## Pseudomonas aeruginosa PA14_46750 Exo-alpha-sialidase

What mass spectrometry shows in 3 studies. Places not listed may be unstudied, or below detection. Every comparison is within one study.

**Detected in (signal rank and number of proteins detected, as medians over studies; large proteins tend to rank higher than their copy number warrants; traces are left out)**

- pellicle biofilm [#740 of 1800 (1 study)]

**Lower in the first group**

- Pseudomonas aeruginosa UCBPP-PA14 cells in MOPS minimal medium | nutrient-replete growth vs 48 h nitrogen starvation | 15x (n=4)
- Pseudomonas aeruginosa PA14 liquid cultures | 3 h vs 1 h of growth | 1.7x (n=4)